== Arabidopsis thaliana UEV1A, Ubiquitin-conjugating enzyme E2 variant 1A ==

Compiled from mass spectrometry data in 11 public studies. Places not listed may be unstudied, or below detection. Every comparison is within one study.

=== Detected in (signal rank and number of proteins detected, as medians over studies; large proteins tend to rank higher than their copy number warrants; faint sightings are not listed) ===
* whole plant; no. 3100 of 10000 (1 study)
* seedling; no. 2400 of 5400 (4 studies, 1900 to 4100)
* cultured cells; no. 2400 of 4700 (2 studies, 1500 to 3300)
* shoot; no. 2300 of 3700 (1 study)
* root; no. 3800 of 6400 (2 studies, 3000 to 4600)

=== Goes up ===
* Arabidopsis thaliana plants | nitrogen starvation vs control with nitrogen, in atg5 knockout | 8.8-fold (n=4)
* Arabidopsis thaliana plants | nitrogen starvation vs control with nitrogen, in atg7 knockout | 16-fold (n=4)
* Arabidopsis thaliana plants | nitrogen starvation vs control with nitrogen, in atg8 nine-gene mutant | 13-fold (n=4)

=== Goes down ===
* Arabidopsis thaliana plants | carbon starvation vs control with carbon, in atg5 knockout | 6.1-fold (n=4)

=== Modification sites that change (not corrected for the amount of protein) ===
* K7 ubiquitination (K-ε-GG) (Q93YP0): 10-day-old Arabidopsis thaliana seedlings | dexamethasone (10 µM, 6 h, VND7 induction) vs mock, in VND7-VP16-GR line | 1.6-fold higher (n=4)